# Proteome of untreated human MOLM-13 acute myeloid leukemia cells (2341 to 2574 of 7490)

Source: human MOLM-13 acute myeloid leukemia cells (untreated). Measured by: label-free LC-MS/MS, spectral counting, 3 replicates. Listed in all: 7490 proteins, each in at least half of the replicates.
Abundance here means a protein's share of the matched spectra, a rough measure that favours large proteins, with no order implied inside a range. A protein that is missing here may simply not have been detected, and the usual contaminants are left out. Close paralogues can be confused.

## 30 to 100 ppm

| Gene | Accession | Protein name |
| --- | --- | --- |
| AAMP | Q13685 | Angio-associated migratory cell protein |
| ABHD16A | O95870 | Phosphatidylserine lipase ABHD16A |
| ABI1 | Q8IZP0 | Abl interactor 1 |
| ACOT13 | Q9NPJ3 | Acyl-coenzyme A thioesterase 13 |
| ACOT7 | O00154 | Cytosolic acyl coenzyme A thioester hydrolase |
| ACSF3 | Q4G176 | Malonate--CoA ligase ACSF3, mitochondrial |
| ACTR1B | P42025 | Beta-centractin |
| ACYP1 | P07311 | Acylphosphatase-1 |
| ADD3 | Q9UEY8 | Gamma-adducin |
| ADISSP | Q9GZN8 | Adipose-secreted signaling protein |
| AHNAK2 | Q8IVF2 | Protein AHNAK2 |
| AKAP1 | Q92667 | A-kinase anchor protein 1, mitochondrial |
| AKAP6 | Q13023 | A-kinase anchor protein 6 |
| AKAP8L | Q9ULX6 | A-kinase anchor protein 8-like |
| ALDH3A2 | P51648 | Aldehyde dehydrogenase family 3 member A2 |
| ANAPC1 | Q9H1A4 | Anaphase-promoting complex subunit 1 |
| ANKRD26 | Q9UPS8 | Ankyrin repeat domain-containing protein 26 |
| APAF1 | O14727 | Apoptotic protease-activating factor 1 |
| ARL1 | P40616 | ADP-ribosylation factor-like protein 1 |
| ASMTL | O95671 | Probable bifunctional dTTP/UTP pyrophosphatase/methyltransferase protein |
| ATP5PF | P18859 | ATP synthase peripheral stalk subunit F6, mitochondrial |
| AUP1 | Q9Y679 | Lipid droplet-regulating VLDL assembly factor AUP1 |
| BRIX1 | Q8TDN6 | Ribosome biogenesis protein BRX1 homolog |
| BUD13 | Q9BRD0 | BUD13 homolog |
| CAMK2G | Q13555 | Calcium/calmodulin-dependent protein kinase type II subunit gamma |
| CAPN2 | P17655 | Calpain-2 catalytic subunit |
| CASP8AP2 | Q9UKL3 | CASP8-associated protein 2 |
| CBX5 | P45973 | Chromobox protein homolog 5 |
| CCDC25 | Q86WR0 | Coiled-coil domain-containing protein 25 |
| CCDC86 | Q9H6F5 | Coiled-coil domain-containing protein 86 |
| CCDC9 | Q9Y3X0 | Coiled-coil domain-containing protein 9 |
| CDK2 | P24941 | Cyclin-dependent kinase 2 |
| CENPF | P49454 | Centromere protein F |
| CENPV | Q7Z7K6 | Centromere protein V |
| CHAF1B | Q13112 | Chromatin assembly factor 1 subunit B |
| CHID1 | Q9BWS9 | Chitinase domain-containing protein 1 |
| CHRAC1 | Q9NRG0 | Chromatin accessibility complex protein 1 |
| CIP2A | Q8TCG1 | Protein CIP2A |
| CNOT7 | Q9UIV1 | CCR4-NOT transcription complex subunit 7 |
| COMMD9 | Q9P000 | COMM domain-containing protein 9 |
| COPS5 | Q92905 | COP9 signalosome complex subunit 5 |
| COPS6 | Q7L5N1 | COP9 signalosome complex subunit 6 |
| CSRP1 | P21291 | Cysteine and glycine-rich protein 1 |
| CUTC | Q9NTM9 | Copper homeostasis protein cutC homolog |
| CUX1 | P39880 | Homeobox protein cut-like 1 |
| CWC15 | Q9P013 | Spliceosome-associated protein CWC15 homolog |
| DBN1 | Q16643 | Drebrin |
| DCUN1D1 | Q96GG9 | DCN1-like protein 1 |
| DDX56 | Q9NY93 | Probable ATP-dependent RNA helicase DDX56 |
| DERA | Q9Y315 | Deoxyribose-phosphate aldolase |
| DERL1 | Q9BUN8 | Derlin-1 |
| DGKZ | Q13574 | Diacylglycerol kinase zeta |
| DHFR | P00374 | Dihydrofolate reductase |
| DHRS7 | Q9Y394 | Dehydrogenase/reductase SDR family member 7 |
| DIAPH2 | O60879 | Protein diaphanous homolog 2 |
| DIMT1 | Q9UNQ2 | Dimethyladenosine transferase |
| DNAH17 | Q9UFH2 | Dynein axonemal heavy chain 17 |
| DNAJB6 | O75190 | DnaJ homolog subfamily B member 6 |
| DYNLL1 | P63167 | Dynein light chain 1, cytoplasmic |
| DYNLT1 | P63172 | Dynein light chain Tctex-type 1 |
| EFL1 | Q7Z2Z2 | Elongation factor-like GTPase 1 |
| EHHADH | Q08426 | Peroxisomal bifunctional enzyme |
| EHMT1 | Q9H9B1 | Histone-lysine N-methyltransferase EHMT1 |
| EIF4E2 | O60573 | Eukaryotic translation initiation factor 4E type 2 |
| EMC4 | Q5J8M3 | ER membrane protein complex subunit 4 |
| EML4 | Q9HC35 | Echinoderm microtubule-associated protein-like 4 |
| ENY2 | Q9NPA8 | Transcription and mRNA export factor ENY2 |
| FAM120B | Q96EK7 | Constitutive coactivator of peroxisome proliferator-activated receptor gamma |
| FAR1 | Q8WVX9 | Fatty acyl-CoA reductase 1 |
| FASTKD5 | Q7L8L6 | FAST kinase domain-containing protein 5, mitochondrial |
| FOXK1 | P85037 | Forkhead box protein K1 |
| FRYL | O94915 | Protein furry homolog-like |
| GATD3 | P0DPI2 | Glutamine amidotransferase-like class 1 domain-containing protein 3, mitochondrial |
| GCSH | P23434 | Glycine cleavage system H protein, mitochondrial |
| GEMIN4 | P57678 | Gem-associated protein 4 |
| GLMN | Q92990 | Glomulin |
| GOLGA4 | Q13439 | Golgin subfamily A member 4 |
| GPS1 | Q13098 | COP9 signalosome complex subunit 1 |
| GRIPAP1 | Q4V328 | GRIP1-associated protein 1 |
| GTF2B | Q00403 | Transcription initiation factor IIB |
| GTF2E2 | P29084 | Transcription initiation factor IIE subunit beta |
| GTF2F2 | P13984 | General transcription factor IIF subunit 2 |
| GUSB | P08236 | Beta-glucuronidase |
| HEXA | P06865 | Beta-hexosaminidase subunit alpha |
| HIVEP1 | P15822 | Zinc finger protein 40 |
| HPF1 | Q9NWY4 | Histone PARylation factor 1 |
| HTATIP2 | Q9BUP3 | Protein HTATIP2 |
| INSR | P06213 | Insulin receptor |
| INTS2 | Q9H0H0 | Integrator complex subunit 2 |
| INTS3 | Q68E01 | Integrator complex subunit 3 |
| INTS6 | Q9UL03 | Integrator complex subunit 6 |
| ISOC1 | Q96CN7 | Isochorismatase domain-containing protein 1 |
| KEAP1 | Q14145 | Kelch-like ECH-associated protein 1 |
| KIF20B | Q96Q89 | Kinesin-like protein KIF20B |
| KIF4A | O95239 | Chromosome-associated kinesin KIF4A |
| KMT2C | Q8NEZ4 | Histone-lysine N-methyltransferase 2C |
| KTI12 | Q96EK9 | Protein KTI12 homolog |
| LAGE3 | Q14657 | EKC/KEOPS complex subunit LAGE3 |
| LEMD2 | Q8NC56 | LEM domain-containing protein 2 |
| LEMD3 | Q9Y2U8 | Inner nuclear membrane protein Man1 |
| LGALS9 | O00182 | Galectin-9 |
| LRWD1 | Q9UFC0 | Leucine-rich repeat and WD repeat-containing protein 1 |
| LSM2 | Q9Y333 | U6 snRNA-associated Sm-like protein LSm2 |
| LY75 | O60449 | Lymphocyte antigen 75 |
| LYRM7 | Q5U5X0 | Complex III assembly factor LYRM7 |
| LZIC | Q8WZA0 | Protein LZIC |
| MAP3K20 | Q9NYL2 | Mitogen-activated protein kinase kinase kinase 20 |
| MAP4K4 | O95819 | Mitogen-activated protein kinase kinase kinase kinase 4 |
| MED23 | Q9ULK4 | Mediator of RNA polymerase II transcription subunit 23 |
| MEF2D | Q14814 | Myocyte-specific enhancer factor 2D |
| MEIOC | A2RUB1 | Meiosis-specific coiled-coil domain-containing protein MEIOC |
| MELK | Q14680 | Maternal embryonic leucine zipper kinase |
| MOB1A | Q9H8S9 | MOB kinase activator 1A |
| MORF4L1 | Q9UBU8 | Mortality factor 4-like protein 1 |
| MPI | P34949 | Mannose-6-phosphate isomerase |
| MRPL14 | Q6P1L8 | Large ribosomal subunit protein uL14m |
| MRPL24 | Q96A35 | Large ribosomal subunit protein uL24m |
| MRPL37 | Q9BZE1 | Large ribosomal subunit protein mL37 |
| MRPL39 | Q9NYK5 | Large ribosomal subunit protein mL39 |
| MRPL41 | Q8IXM3 | Large ribosomal subunit protein mL41 |
| MRPS30 | Q9NP92 | Large ribosomal subunit protein mL65 |
| MTMR6 | Q9Y217 | Phosphatidylinositol-3,5-bisphosphate 3-phosphatase MTMR6 |
| MTPAP | Q9NVV4 | Poly(A) RNA polymerase, mitochondrial |
| MVD | P53602 | Diphosphomevalonate decarboxylase |
| MYH1 | P12882 | Myosin-1 |
| MYO5B | Q9ULV0 | Unconventional myosin-Vb |
| NAT1 | P18440 | Arylamine N-acetyltransferase 1 |
| NCF4 | Q15080 | Neutrophil cytosol factor 4 |
| NIBAN2 | Q96TA1 | Protein Niban 2 |
| NP_001092093.2 | NP_001092093.2 | obscurin isoform b |
| NP_115727.4 | NP_115727.4 | 39S ribosomal protein L45, mitochondrial |
| NRBP1 | Q9UHY1 | Nuclear receptor-binding protein |
| NSUN5 | Q96P11 | 28S rRNA (cytosine-C(5))-methyltransferase |
| NT5DC2 | Q9H857 | 5'-nucleotidase domain-containing protein 2 |
| NTMT1 | Q9BV86 | N-terminal Xaa-Pro-Lys N-methyltransferase 1 |
| OTUD6B | Q8N6M0 | Deubiquitinase OTUD6B |
| PAK4 | O96013 | Serine/threonine-protein kinase PAK 4 |
| PANK4 | Q9NVE7 | 4'-phosphopantetheine phosphatase |
| PFDN1 | O60925 | Prefoldin subunit 1 |
| PGAM5 | Q96HS1 | Serine/threonine-protein phosphatase PGAM5, mitochondrial |
| PHF6 | Q8IWS0 | PHD finger protein 6 |
| PIBF1 | Q8WXW3 | Progesterone-induced-blocking factor 1 |
| PIK3C3 | Q8NEB9 | Phosphatidylinositol 3-kinase catalytic subunit type 3 |
| PIK3CD | O00329 | Phosphatidylinositol 4,5-bisphosphate 3-kinase catalytic subunit delta isoform |
| PIP4K2C | Q8TBX8 | Phosphatidylinositol 5-phosphate 4-kinase type-2 gamma |
| PLD4 | Q96BZ4 | 5'-3' exonuclease PLD4 |
| POLD2 | P49005 | DNA polymerase delta subunit 2 |
| POLR2D | O15514 | DNA-directed RNA polymerase II subunit RPB4 |
| POLRMT | O00411 | DNA-directed RNA polymerase, mitochondrial |
| PPAT | Q06203 | Amidophosphoribosyltransferase |
| PPWD1 | Q96BP3 | Peptidylprolyl isomerase domain and WD repeat-containing protein 1 |
| PRKAA1 | Q13131 | 5'-AMP-activated protein kinase catalytic subunit alpha-1 |
| PSMB5 | P28074 | Proteasome subunit beta type-5 |
| PXK | Q7Z7A4 | PX domain-containing protein kinase-like protein |
| PYCR1 | P32322 | Pyrroline-5-carboxylate reductase 1, mitochondrial |
| PYCR2 | Q96C36 | Pyrroline-5-carboxylate reductase 2 |
| RAB21 | Q9UL25 | Ras-related protein Rab-21 |
| RABL6 | Q3YEC7 | Rab-like protein 6 |
| RBM26 | Q5T8P6 | RNA-binding protein 26 |
| RBM42 | Q9BTD8 | RNA-binding protein 42 |
| RDH13 | Q8NBN7 | Retinol dehydrogenase 13 |
| RGS10 | O43665 | Regulator of G-protein signaling 10 |
| RIC8A | Q9NPQ8 | Chaperone Ric-8A |
| RIDA | P52758 | 2-iminobutanoate/2-iminopropanoate deaminase |
| RNF114 | Q9Y508 | E3 ubiquitin-protein ligase RNF114 |
| RNGTT | O60942 | mRNA-capping enzyme |
| RPL34 | P49207 | Large ribosomal subunit protein eL34 |
| RREB1 | Q92766 | Ras-responsive element-binding protein 1 |
| RRP7A | Q9Y3A4 | Ribosomal RNA-processing protein 7 homolog A |
| RTCA | O00442 | RNA 3'-terminal phosphate cyclase |
| SAR1B | Q9Y6B6 | Small COPII coat GTPase SAR1B |
| SCAF8 | Q9UPN6 | SR-related and CTD-associated factor 8 |
| SDE2 | Q6IQ49 | Splicing regulator SDE2 |
| SENP6 | Q9GZR1 | Sentrin-specific protease 6 |
| SHC1 | P29353 | SHC-transforming protein 1 |
| SIRPA | P78324 | Tyrosine-protein phosphatase non-receptor type substrate 1 |
| SKIC2 | Q15477 | Superkiller complex protein 2 |
| SLC1A4 | P43007 | Neutral amino acid transporter A |
| SLC4A2 | P04920 | Anion exchange protein 2 |
| SNRPE | P62304 | Small nuclear ribonucleoprotein E |
| SNX6 | Q9UNH7 | Sorting nexin-6 |
| SP1 | P08047 | Transcription factor Sp1 |
| SPAST | Q9UBP0 | Spastin |
| SSR4 | P51571 | Translocon-associated protein subunit delta |
| STAT5B | P51692 | Signal transducer and activator of transcription 5B |
| STK3 | Q13188 | Serine/threonine-protein kinase 3 |
| STUB1 | Q9UNE7 | E3 ubiquitin-protein ligase CHIP |
| STX4 | Q12846 | Syntaxin-4 |
| SYAP1 | Q96A49 | Synapse-associated protein 1 |
| SYTL1 | Q8IYJ3 | Synaptotagmin-like protein 1 |
| TAF2 | Q6P1X5 | Transcription initiation factor TFIID subunit 2 |
| TARS2 | Q9BW92 | Threonine--tRNA ligase, mitochondrial |
| TASOR | Q9UK61 | Protein TASOR |
| TBC1D2B | Q9UPU7 | TBC1 domain family member 2B |
| TBCC | Q15814 | Tubulin-specific chaperone C |
| TBCD | Q9BTW9 | Tubulin-specific chaperone D |
| TCF25 | Q9BQ70 | Ribosome quality control complex subunit TCF25 |
| TFG | Q92734 | Protein TFG |
| TM9SF4 | Q92544 | Transmembrane 9 superfamily member 4 |
| TMCO1 | Q9UM00 | Calcium load-activated calcium channel |
| TMEM205 | Q6UW68 | Transmembrane protein 205 |
| TPMT | P51580 | Thiopurine S-methyltransferase |
| TPX2 | Q9ULW0 | Targeting protein for Xklp2 |
| TRAM1 | Q15629 | Translocating chain-associated membrane protein 1 |
| TRIO | O75962 | Triple functional domain protein |
| TRIR | Q9BQ61 | Telomerase RNA component interacting RNase |
| TRMT61A | Q96FX7 | tRNA (adenine(58)-N(1))-methyltransferase catalytic subunit TRMT61A |
| TTC4 | O95801 | Tetratricopeptide repeat protein 4 |
| TTF2 | Q9UNY4 | Transcription termination factor 2 |
| TUBGCP3 | Q96CW5 | Gamma-tubulin complex component 3 |
| UAP1 | Q16222 | UDP-N-acetylhexosamine pyrophosphorylase |
| UBA3 | Q8TBC4 | NEDD8-activating enzyme E1 catalytic subunit |
| UCHL3 | P15374 | Ubiquitin carboxyl-terminal hydrolase isozyme L3 |
| UNC93B1 | Q9H1C4 | Protein unc-93 homolog B1 |
| URI1 | O94763 | Unconventional prefoldin RPB5 interactor 1 |
| VAC14 | Q08AM6 | Protein VAC14 homolog |
| VPS16 | Q9H269 | Vacuolar protein sorting-associated protein 16 homolog |
| VPS18 | Q9P253 | Vacuolar protein sorting-associated protein 18 homolog |
| VPS28 | Q9UK41 | Vacuolar protein sorting-associated protein 28 homolog |
| VPS36 | Q86VN1 | Vacuolar protein-sorting-associated protein 36 |
| VWA8 | A3KMH1 | von Willebrand factor A domain-containing protein 8 |
| WBP2 | Q969T9 | WW domain-binding protein 2 |
| WDFY4 | Q6ZS81 | WD repeat- and FYVE domain-containing protein 4 |
| WDR5 | P61964 | WD repeat-containing protein 5 |
| WDR70 | Q9NW82 | WD repeat-containing protein 70 |
| WDR82 | Q6UXN9 | WD repeat-containing protein 82 |
| WDR91 | A4D1P6 | WD repeat-containing protein 91 |
| WTAP | Q15007 | Pre-mRNA-splicing regulator WTAP |
| XPC | Q01831 | DNA repair protein complementing XP-C cells |
| YME1L1 | Q96TA2 | ATP-dependent zinc metalloprotease YME1L1 |
| ZC3H13 | Q5T200 | Zinc finger CCCH domain-containing protein 13 |
| ZC3HC1 | Q86WB0 | Zinc finger C3HC-type protein 1 |
| ZNF217 | O75362 | Zinc finger protein 217 |
| ZNF706 | Q9Y5V0 | Zinc finger protein 706 |